**MMP0961 – DUF2193 domain-containing protein in Methanococcus maripaludis**

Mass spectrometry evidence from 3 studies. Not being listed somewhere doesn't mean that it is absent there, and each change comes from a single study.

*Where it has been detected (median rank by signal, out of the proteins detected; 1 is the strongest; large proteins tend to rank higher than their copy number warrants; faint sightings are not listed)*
- cultured cells	rank 29 of 730 (3 studies, 16 to 200)
- cultured cells (Methanococcus maripaludis with Desulfovibrio vulgaris)	rank 380 of 3000 (1 study)

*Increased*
- HR2 coculture sample 300 vs ancestral coculture [syntrophic coculture of Methanococcus maripaludis and Desulfovibrio vulgaris]: 1.6x (n=5)